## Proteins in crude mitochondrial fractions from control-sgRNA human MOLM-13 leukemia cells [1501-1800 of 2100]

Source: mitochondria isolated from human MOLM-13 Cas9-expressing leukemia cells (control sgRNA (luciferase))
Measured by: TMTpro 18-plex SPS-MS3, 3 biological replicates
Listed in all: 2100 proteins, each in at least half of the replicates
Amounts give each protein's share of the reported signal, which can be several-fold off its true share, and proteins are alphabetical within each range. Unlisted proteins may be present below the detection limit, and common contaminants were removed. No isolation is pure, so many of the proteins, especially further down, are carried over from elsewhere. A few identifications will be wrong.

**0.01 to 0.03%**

| symbol | protein name | usual location |
| --- | --- | --- |
| ABCF3 | ATP-binding cassette sub-family F member 3 |  |
| ABHD10 | Palmitoyl-protein thioesterase ABHD10, mitochondrial | mitochondrion |
| ABHD11 | sn-1-specific diacylglycerol lipase ABHD11 | mitochondrion |
| ABHD12 | Lysophosphatidylserine lipase ABHD12 | endoplasmic reticulum |
| ABR | Active breakpoint cluster region-related protein | cell projection and dendritic spine |
| ACBD6 | Acyl-CoA-binding domain-containing protein 6 | cytoplasm and nucleus |
| ACOT1 | Acyl-coenzyme A thioesterase 1 | cytoplasm and cytosol |
| ADAM10 | Disintegrin and metalloproteinase domain-containing protein 10 | cell membrane and Golgi |
| ADCY7 | Adenylate cyclase type 7 | membrane |
| ADPGK | ADP-dependent glucokinase | secreted |
| AIF1 | Allograft inflammatory factor 1 | cytoplasm and cytoskeleton |
| AKAP1 | A-kinase anchor protein 1, mitochondrial | mitochondrion |
| ALG5 | Dolichyl-phosphate beta-glucosyltransferase | endoplasmic reticulum |
| ANO6 | Anoctamin-6 | cell membrane |
| AP2A1 | AP-2 complex subunit alpha-1 | cell membrane and membrane |
| AP2B1 | AP-2 complex subunit beta | cell membrane and membrane |
| AP3B1 | AP-3 complex subunit beta-1 | cytoplasmic vesicle and clathrin-coated vesicle membrane |
| ARHGAP26 | Rho GTPase-activating protein 26 | endosome membrane and cytoplasm |
| ARHGAP4 | Rho GTPase-activating protein 4 | cytoplasm |
| ARHGEF18 | Rho guanine nucleotide exchange factor 18 | cytoplasm and cytoskeleton |
| ARHGEF6 | Rho guanine nucleotide exchange factor 6 | cell projection and lamellipodium |
| ARL6IP1 | ADP-ribosylation factor-like protein 6-interacting protein 1 | endomembrane system and endoplasmic reticulum |
| ARL6IP5 | PRA1 family protein 3 | endoplasmic reticulum and cell membrane |
| ARMC10 | Armadillo repeat-containing protein 10 | endoplasmic reticulum and mitochondrion |
| ATP5MC1 | ATP synthase F(0) complex subunit C1, mitochondrial | mitochondrion |
| ATP6V1A | V-type proton ATPase catalytic subunit A | cytoplasm and cytosol |
| BAX | Apoptosis regulator BAX | mitochondrion and cytoplasm |
| BCAP29 | B-cell receptor-associated protein 29 | endoplasmic reticulum |
| BCKDHA | 2-oxoisovalerate dehydrogenase subunit alpha, mitochondrial | mitochondrion |
| BCKDHB | 2-oxoisovalerate dehydrogenase subunit beta, mitochondrial | mitochondrion |
| BCKDK | Branched-chain alpha-ketoacid dehydrogenase kinase | mitochondrion |
| BOLA2 | BolA-like protein 2 | cytoplasm and nucleus |
| BYSL | Bystin | cytoplasm and nucleus |
| C3 | Complement C3 | secreted and cell surface |
| CAMK2G | Calcium/calmodulin-dependent protein kinase type II subunit gamma | sarcoplasmic reticulum membrane |
| CAPN1 | Calpain-1 catalytic subunit | cytoplasm and cell membrane |
| CAPN2 | Calpain-2 catalytic subunit | cytoplasm and cell membrane |
| CBFB | Core-binding factor subunit beta | nucleus |
| CBX5 | Chromobox protein homolog 5 | nucleus and chromosome |
| CD33 | Myeloid cell surface antigen CD33 | cell membrane and peroxisome |
| CDC37 | Hsp90 co-chaperone Cdc37 | cytoplasm |
| CENPV | Centromere protein V | chromosome and centromere |
| CHI3L1 | Chitinase-3-like protein 1 | secreted and extracellular space |
| CHORDC1 | Cysteine and histidine-rich domain-containing protein 1 |  |
| CLINT1 | Clathrin interactor 1 | cytoplasm and perinuclear region |
| CLPB | Mitochondrial disaggregase | mitochondrion |
| CLTA | Clathrin light chain A | cytoplasmic vesicle membrane and membrane |
| COA3 | Cytochrome c oxidase assembly factor 3 homolog, mitochondrial | mitochondrion |
| CPSF6 | Cleavage and polyadenylation specificity factor subunit 6 | nucleus and nucleoplasm |
| CPVL | Probable serine carboxypeptidase CPVL |  |
| CRKL | Crk-like protein |  |
| CTSZ | Cathepsin Z | lysosome |
| DACH1 | Dachshund homolog 1 | nucleus |
| DCTN2 | Dynactin subunit 2 | cytoplasm and cytoskeleton |
| DDX19B | ATP-dependent RNA helicase DDX19B | cytoplasm and nucleus |
| DDX24 | ATP-dependent RNA helicase DDX24 | cytoplasm and nucleus |
| DGKZ | Diacylglycerol kinase zeta | nucleus and cytoplasm |
| DHX37 | Probable ATP-dependent RNA helicase DHX37 | nucleus and nucleolus |
| DYNC1LI1 | Cytoplasmic dynein 1 light intermediate chain 1 | cytoplasm and chromosome |
| EIF4E | Eukaryotic translation initiation factor 4E | cytoplasm and p-body |
| EIF6 | Eukaryotic translation initiation factor 6 | cytoplasm and nucleus |
| ELAVL1 | ELAV-like protein 1 | cytoplasm and nucleus |
| EVI2A | Protein EVI2A | membrane |
| FADS2 | Acyl-CoA 6-desaturase | endoplasmic reticulum |
| FAM136A | Protein FAM136A |  |
| FAM20C | Extracellular serine/threonine protein kinase FAM20C | Golgi and secreted |
| FDFT1 | Squalene synthase | endoplasmic reticulum |
| FGD3 | FYVE, RhoGEF and PH domain-containing protein 3 | cytoplasm and cytoskeleton |
| FIS1 | Mitochondrial fission 1 protein | mitochondrion and peroxisome |
| FTL | Ferritin light chain | cytoplasmic vesicle and autophagosome |
| FUBP1 | Far upstream element-binding protein 1 | nucleus |
| FUBP3 | Far upstream element-binding protein 3 | nucleus |
| FUNDC2 | FUN14 domain-containing protein 2 | mitochondrion and nucleus |
| FUT4 | Alpha-(1,3)-fucosyltransferase 4 | Golgi |
| G3BP2 | Ras GTPase-activating protein-binding protein 2 | cytoplasm and stress granule |
| GCDH | Glutaryl-CoA dehydrogenase, mitochondrial | mitochondrion |
| GMIP | GEM-interacting protein |  |
| GNS | N-acetylglucosamine-6-sulfatase | lysosome |
| GOLGA5 | Golgin subfamily A member 5 | Golgi |
| GOLGA7 | Golgin subfamily A member 7 | Golgi |
| GPR108 | Protein GPR108 | Golgi |
| GRN | Progranulin | secreted and lysosome |
| GSTP1 | Glutathione S-transferase P | cytoplasm and mitochondrion |
| H1-2 | Histone H1.2 | nucleus and chromosome |
| H2BC21 | Histone H2B type 2-E | nucleus and chromosome |
| HACL1 | 2-hydroxyacyl-CoA lyase 1 | peroxisome |
| HIBADH | 3-hydroxyisobutyrate dehydrogenase, mitochondrial | mitochondrion |
| HLA-E | HLA class I histocompatibility antigen, alpha chain E | cell membrane and Golgi |
| HMGA1 | High mobility group protein HMG-I/HMG-Y | nucleus and chromosome |
| HNRNPAB | Heterogeneous nuclear ribonucleoprotein A/B | nucleus and cytoplasm |
| HS2ST1 | Heparan sulfate 2-O-sulfotransferase 1 | Golgi |
| ICAM1 | Intercellular adhesion molecule 1 | membrane |
| IDI1 | Isopentenyl-diphosphate Delta-isomerase 1 | peroxisome |
| ILK | Scaffold protein ILK | cell junction and focal adhesion |
| KIAA2013 | Uncharacterized protein KIAA2013 | membrane |
| LAMP5 | Lysosome-associated membrane glycoprotein 5 | cell membrane and cytoplasmic vesicle |
| LARS2 | Leucine--tRNA ligase, mitochondrial | mitochondrion |
| LGALS8 | Galectin-8 | cytoplasmic vesicle and cytoplasm |
| LIG3 | DNA ligase 3 | mitochondrion and nucleus |
| LIMS1 | LIM and senescent cell antigen-like-containing domain protein 1 | cell junction and focal adhesion |
| LNPK | Endoplasmic reticulum junction formation protein lunapark | endoplasmic reticulum |
| LPXN | Leupaxin | cytoplasm and cell junction |
| LRCH3 | DISP complex protein LRCH3 | cytoplasm |
| MBLAC2 | Acyl-coenzyme A thioesterase MBLAC2 | endoplasmic reticulum and cell membrane |
| MCM4 | DNA replication licensing factor MCM4 | nucleus and chromosome |
| METTL13 | eEF1A lysine and N-terminal methyltransferase | cytoplasm and nucleus |
| MFAP4 | Microfibril-associated glycoprotein 4 | secreted and extracellular space |
| MFSD1 | Lysosomal dipeptide transporter MFSD1 | lysosome |
| MGST3 | Glutathione S-transferase 3, mitochondrial | mitochondrion |
| MIF | Macrophage migration inhibitory factor | secreted and cytoplasm |
| MMAB | Corrinoid adenosyltransferase MMAB | mitochondrion |
| MRE11 | Double-strand break repair protein MRE11 | nucleus and chromosome |
| MRM2 | rRNA methyltransferase 2, mitochondrial | mitochondrion |
| MRPL1 | Large ribosomal subunit protein uL1m | mitochondrion |
| MRPL2 | Large ribosomal subunit protein uL2m | mitochondrion |
| MRPL21 | Large ribosomal subunit protein bL21m | mitochondrion |
| MRPL55 | Large ribosomal subunit protein mL55 | mitochondrion |
| MRPS15 | Small ribosomal subunit protein uS15m | mitochondrion |
| MRPS18A | Large ribosomal subunit protein mL66 | mitochondrion |
| MRPS33 | Small ribosomal subunit protein mS33 | mitochondrion |
| NAA10 | N-alpha-acetyltransferase 10 | cytoplasm and nucleus |
| NAGA | Alpha-N-acetylgalactosaminidase | lysosome |
| NDUFA2 | NADH dehydrogenase [ubiquinone] 1 alpha subcomplex subunit 2 | mitochondrion |
| NDUFB8 | NADH dehydrogenase [ubiquinone] 1 beta subcomplex subunit 8, mitochondrial | mitochondrion |
| NOL11 | Nucleolar protein 11 | nucleus and nucleolus |
| NSUN5 | 28S rRNA (cytosine-C(5))-methyltransferase | nucleus and nucleolus |
| NUDT2 | Bis(5'-nucleosyl)-tetraphosphatase [asymmetrical] |  |
| NUP210 | Nuclear pore membrane glycoprotein 210 | nucleus and nuclear pore complex |
| NUP85 | Nuclear pore complex protein Nup85 | nucleus and nuclear pore complex |
| OSBP | Oxysterol-binding protein 1 | cytoplasm and cytosol |
| PAM16 | Mitochondrial import inner membrane translocase subunit TIM16 | mitochondrion |
| PCBP2 | Poly(rC)-binding protein 2 | nucleus and cytoplasm |
| PCCB | Propionyl-CoA carboxylase beta chain, mitochondrial | mitochondrion |
| PDIA5 | Protein disulfide-isomerase A5 | endoplasmic reticulum |
| PIGS | GPI-anchor transamidase component PIGS | endoplasmic reticulum |
| PIK3C3 | Phosphatidylinositol 3-kinase catalytic subunit type 3 | midbody and late endosome |
| PLAA | Phospholipase A-2-activating protein | nucleus and cytoplasm |
| PLEK | Pleckstrin |  |
| PPM1G | Protein phosphatase 1G | cytoplasm and membrane |
| PPP4C | Serine/threonine-protein phosphatase 4 catalytic subunit | cytoplasm and nucleus |
| PSAT1 | Phosphoserine aminotransferase |  |
| PSMB8 | Proteasome subunit beta type-8 | cytoplasm and nucleus |
| PSMD1 | 26S proteasome non-ATPase regulatory subunit 1 |  |
| PTPN11 | Tyrosine-protein phosphatase non-receptor type 11 | cytoplasm and nucleus |
| PTRH2 | Peptidyl-tRNA hydrolase 2, mitochondrial | mitochondrion |
| PYCARD | Apoptosis-associated speck-like protein containing a CARD | cytoplasm and inflammasome |
| RAB13 | Ras-related protein Rab-13 | cell membrane and cytoplasmic vesicle membrane |
| RAB1A | Ras-related protein Rab-1A | Golgi and endoplasmic reticulum |
| RAB5A | Ras-related protein Rab-5A | cell membrane and early endosome membrane |
| RALB | Ras-related protein Ral-B | cell membrane and midbody |
| RCC1L | RCC1-like G exchanging factor-like protein | mitochondrion |
| RCN1 | Reticulocalbin-1 | endoplasmic reticulum |
| RCN2 | Reticulocalbin-2 | endoplasmic reticulum |
| REEP5 | Receptor expression-enhancing protein 5 | endoplasmic reticulum and sarcoplasmic reticulum membrane |
| RFTN1 | Raftlin | cell membrane and cytoplasm |
| RNF170 | E3 ubiquitin-protein ligase RNF170 | endoplasmic reticulum |
| ROCK1 | Rho-associated protein kinase 1 | cytoplasm and cytoskeleton |
| RP2 | Protein XRP2 | cell membrane and cell projection |
| RPL22 | Large ribosomal subunit protein eL22 | cytoplasm |
| RPS15 | Small ribosomal subunit protein uS19 | cytoplasm |
| RRM1 | Ribonucleoside-diphosphate reductase large subunit | cytoplasm |
| SAE1 | SUMO-activating enzyme subunit 1 | nucleus |
| SCPEP1 | Retinoid-inducible serine carboxypeptidase | secreted |
| SDF2L1 | Stromal cell-derived factor 2-like protein 1 | endoplasmic reticulum |
| SEC16A | Protein transport protein Sec16A | endoplasmic reticulum and Golgi |
| SEC24B | Protein transport protein Sec24B | cytoplasmic vesicle and copii-coated vesicle membrane |
| SEC31A | Protein transport protein Sec31A | cytoplasm and cytoplasmic vesicle |
| SF3B1 | Splicing factor 3B subunit 1 | nucleus |
| SH3BGRL3 | SH3 domain-binding glutamic acid-rich-like protein 3 | cytoplasm and cytosol |
| SIGMAR1 | Sigma non-opioid intracellular receptor 1 | nucleus and cytoplasmic vesicle |
| SKIC2 | Superkiller complex protein 2 | nucleus and cytoplasm |
| SLC25A11 | Mitochondrial 2-oxoglutarate/malate carrier protein | mitochondrion |
| SLC30A7 | Zinc transporter 7 | Golgi and cytoplasmic vesicle |
| SLC43A3 | Equilibrative nucleobase transporter 1 | basolateral cell membrane |
| SMARCA4 | SWI/SNF-related matrix-associated actin-dependent regulator of chromatin subfamily A member 4 | nucleus |
| SMC1A | Structural maintenance of chromosomes protein 1A | nucleus and chromosome |
| SNRNP40 | U5 small nuclear ribonucleoprotein 40 kDa protein | nucleus |
| SNRPB2 | U2 small nuclear ribonucleoprotein B'' | nucleus |
| SNU13 | NHP2-like protein 1 | nucleus and nucleolus |
| SNW1 | SNW domain-containing protein 1 | nucleus |
| SNX3 | Sorting nexin-3 | early endosome and cytoplasmic vesicle |
| SON | Protein SON | nucleus |
| SRGN | Serglycin | cytoplasmic granule and cytolytic granule |
| SRRM1 | Serine/arginine repetitive matrix protein 1 | nucleus |
| SRSF10 | Serine/arginine-rich splicing factor 10 | nucleus and cytoplasm |
| SRSF3 | Serine/arginine-rich splicing factor 3 | nucleus and cytoplasm |
| SRSF5 | Serine/arginine-rich splicing factor 5 | nucleus |
| STAT1 | Signal transducer and activator of transcription 1-alpha/beta | cytoplasm and nucleus |
| STIM1 | Stromal interaction molecule 1 | cell membrane and endoplasmic reticulum |
| STK11IP | Serine/threonine-protein kinase 11-interacting protein | cytoplasm |
| STK24 | Serine/threonine-protein kinase 24 | cytoplasm and nucleus |
| STRN | Striatin | cytoplasm and membrane |
| STUB1 | E3 ubiquitin-protein ligase CHIP | cytoplasm and nucleus |
| TACO1 | Translational activator of cytochrome c oxidase 1 | mitochondrion |
| TCERG1 | Transcription elongation regulator 1 | nucleus |
| TGFB1 | Transforming growth factor beta-1 proprotein | secreted and extracellular space |
| TGOLN2 | Trans-Golgi network integral membrane protein 2 | cell membrane and Golgi |
| THBD | Thrombomodulin | membrane |
| THG1L | Probable tRNA(His) guanylyltransferase | cytoplasm and mitochondrion |
| THOP1 | Thimet oligopeptidase | cytoplasm |
| TMA7 | Translation machinery-associated protein 7 |  |
| TMED3 | Transmembrane emp24 domain-containing protein 3 | endoplasmic reticulum and Golgi |
| TMEM30A | Cell cycle control protein 50A | membrane and cell membrane |
| TMSB4X | Thymosin beta-4 | cytoplasm and cytoskeleton |
| TRAM1 | Translocating chain-associated membrane protein 1 | endoplasmic reticulum |
| TRIR | Telomerase RNA component interacting RNase |  |
| TSG101 | Tumor susceptibility gene 101 protein | cytoplasm and early endosome membrane |
| TXNDC17 | Thioredoxin domain-containing protein 17 | cytoplasm |
| U2AF1 | Splicing factor U2AF 35 kDa subunit | nucleus |
| U2SURP | U2 snRNP-associated SURP motif-containing protein | nucleus |
| UBAP2L | Ubiquitin-associated protein 2-like | nucleus and chromosome |
| UHRF1 | E3 ubiquitin-protein ligase UHRF1 | nucleus |
| UQCR10 | Cytochrome b-c1 complex subunit 9 | mitochondrion |
| VAMP7 | Vesicle-associated membrane protein 7 | cytoplasmic vesicle and secretory vesicle membrane |
| VTI1A | Vesicle transport through interaction with t-SNAREs homolog 1A | cytoplasmic vesicle and Golgi |
| WDR46 | WD repeat-containing protein 46 | nucleus and nucleolus |
| YARS2 | Tyrosine--tRNA ligase, mitochondrial | mitochondrion |
| YBX1 | Y-box-binding protein 1 | cytoplasm and nucleus |
| ZC3H15 | Zinc finger CCCH domain-containing protein 15 | cytoplasm and nucleus |

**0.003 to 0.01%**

| gene name | protein name | usual location |
| --- | --- | --- |
| AAAS | Aladin | nucleus and nuclear pore complex |
| ACOX3 | Peroxisomal acyl-coenzyme A oxidase 3 | peroxisome |
| ACSS1 | Acetyl-coenzyme A synthetase 2-like, mitochondrial | mitochondrion |
| ALG2 | Alpha-1,3/1,6-mannosyltransferase ALG2 | endoplasmic reticulum |
| ANKHD1 | Ankyrin repeat and KH domain-containing protein 1 | cytoplasm |
| APOO | MICOS complex subunit MIC26 | mitochondrion and secreted |
| ARGLU1 | Arginine and glutamate-rich protein 1 | nucleus and chromosome |
| ATP5MK | ATP synthase F(0) complex subunit k, mitochondrial | mitochondrion |
| ATP6V1E1 | V-type proton ATPase subunit E 1 | apical cell membrane and cytoplasmic vesicle |
| CARS1 | Cysteine--tRNA ligase, cytoplasmic | cytoplasm |
| CD93 | Complement component C1q receptor | cell membrane |
| CDC42 | Cell division control protein 42 homolog | cell membrane and cytoplasm |
| CHERP | Calcium homeostasis endoplasmic reticulum protein | cytoplasm and perinuclear region |
| CHMP3 | Charged multivesicular body protein 3 | cytoplasm and cytosol |
| CHMP4A | Charged multivesicular body protein 4a | cytoplasmic vesicle membrane and late endosome membrane |
| CLUH | Clustered mitochondria protein homolog | cytoplasm and cytoplasmic granule |
| COG4 | Conserved oligomeric Golgi complex subunit 4 | cytoplasm and cytosol |
| CYBC1 | Cytochrome b-245 chaperone 1 | endoplasmic reticulum |
| EIF3J | Eukaryotic translation initiation factor 3 subunit J | cytoplasm |
| EIF4B | Eukaryotic translation initiation factor 4B |  |
| EXOC7 | Exocyst complex component 7 | cytoplasm and cytosol |
| EXOSC4 | Exosome complex component RRP41 | cytoplasm and nucleus |
| FAM3C | Protein FAM3C | secreted and cytoplasmic vesicle |
| FKBP3 | Peptidyl-prolyl cis-trans isomerase FKBP3 | nucleus |
| GNB4 | Guanine nucleotide-binding protein subunit beta-4 |  |
| GORASP2 | Golgi reassembly-stacking protein 2 | Golgi and endoplasmic reticulum |
| HMGN1 | Non-histone chromosomal protein HMG-14 | nucleus and cytoplasm |
| HSD17B12 | Very-long-chain 3-oxoacyl-CoA reductase | endoplasmic reticulum |
| IKBKB | Inhibitor of nuclear factor kappa-B kinase subunit beta | cytoplasm and nucleus |
| KRI1 | Protein KRI1 homolog |  |
| LAIR1 | Leukocyte-associated immunoglobulin-like receptor 1 | cell membrane |
| LAT2 | Linker for activation of T-cells family member 2 | cell membrane |
| LPCAT3 | Lysophospholipid acyltransferase 5 | endoplasmic reticulum |
| LSG1 | Large subunit GTPase 1 homolog | cytoplasm and endoplasmic reticulum |
| LYRM7 | Complex III assembly factor LYRM7 | mitochondrion |
| MAP4 | Microtubule-associated protein 4 | cytoplasm and cytoskeleton |
| MLYCD | Malonyl-CoA decarboxylase, mitochondrial | cytoplasm and mitochondrion |
| MRPL41 | Large ribosomal subunit protein mL41 | mitochondrion |
| MRPL49 | Large ribosomal subunit protein mL49 | mitochondrion |
| MRPL50 | Large ribosomal subunit protein mL50 | mitochondrion |
| MYDGF | Myeloid-derived growth factor | secreted and endoplasmic reticulum |
| NDUFAF2 | NADH dehydrogenase [ubiquinone] 1 alpha subcomplex assembly factor 2 | mitochondrion |
| NIT2 | Omega-amidase NIT2 | cytoplasm |
| NMT1 | Glycylpeptide N-tetradecanoyltransferase 1 | cytoplasm and cytosol |
| NOC2L | Nucleolar complex protein 2 homolog | nucleus and nucleoplasm |
| NPEPPSL1 | Puromycin-sensitive aminopeptidase-like protein |  |
| NUP35 | Nucleoporin NUP35 | nucleus and nuclear pore complex |
| NUP37 | Nucleoporin Nup37 | chromosome and centromere |
| NUP62 | Nuclear pore glycoprotein p62 | nucleus and nuclear pore complex |
| OXSR1 | Serine/threonine-protein kinase OSR1 | cytoplasm |
| PELP1 | Proline-, glutamic acid- and leucine-rich protein 1 | nucleus and nucleolus |
| PES1 | Pescadillo homolog | nucleus and nucleolus |
| POLR2H | DNA-directed RNA polymerases I, II, and III subunit RPABC3 | nucleus and nucleolus |
| PSMD8 | 26S proteasome non-ATPase regulatory subunit 8 |  |
| PSPC1 | Paraspeckle component 1 | nucleus and nucleolus |
| RAB22A | Ras-related protein Rab-22A | endosome membrane and cell membrane |
| RAC1 | Ras-related C3 botulinum toxin substrate 1 | cell membrane and melanosome |
| RANBP1 | Ran-specific GTPase-activating protein |  |
| RBM25 | RNA-binding protein 25 | nucleus and cytoplasm |
| RCC1 | Regulator of chromosome condensation | nucleus and chromosome |
| RCSD1 | CapZ-interacting protein |  |
| RNASEH2A | Ribonuclease H2 subunit A | nucleus |
| RPS28 | Small ribosomal subunit protein eS28 | cytoplasm and cytosol |
| SDF2 | Stromal cell-derived factor 2 | secreted |
| SF3A1 | Splicing factor 3A subunit 1 | nucleus |
| SGTA | Small glutamine-rich tetratricopeptide repeat-containing protein alpha | cytoplasm and nucleus |
| SIRPA | Tyrosine-protein phosphatase non-receptor type substrate 1 | membrane |
| SLC27A1 | Long-chain fatty acid transport protein 1 | cell membrane and endomembrane system |
| SUMO2 | Small ubiquitin-related modifier 2 | nucleus and pml body |
| SUN2 | SUN domain-containing protein 2 | nucleus and endosome membrane |
| TBL1XR1 | F-box-like/WD repeat-containing protein TBL1XR1 | nucleus |
| TBXAS1 | Thromboxane-A synthase | endoplasmic reticulum |
| TFCP2 | Alpha-globin transcription factor CP2 | nucleus |
| TMEM214 | Transmembrane protein 214 | endoplasmic reticulum |
| TNFAIP8L2 | Tumor necrosis factor alpha-induced protein 8-like protein 2 | cytoplasm and nucleus |
| TRIP12 | E3 ubiquitin-protein ligase TRIP12 | nucleus and nucleoplasm |
| TXNL1 | Thioredoxin-like protein 1 | cytoplasm and nucleus |
| TXNRD2 | Thioredoxin reductase 2, mitochondrial | mitochondrion |
| UBA3 | NEDD8-activating enzyme E1 catalytic subunit |  |
| UBE2N | Ubiquitin-conjugating enzyme E2 N | nucleus and cytoplasm |
| ZFPL1 | Zinc finger protein-like 1 | Golgi |